# HexCer with a 25:2 acyl chain

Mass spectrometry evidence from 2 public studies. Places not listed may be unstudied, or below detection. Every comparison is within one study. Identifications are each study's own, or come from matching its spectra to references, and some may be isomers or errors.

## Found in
epididymal adipose tissue (Mus musculus); 1 study
cerebral cortex (Mus musculus); 1 study

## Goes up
aged (112 weeks) vs young (8 weeks), in cerebral cortex of male C57BL/6J mice: 5.9× (n=5)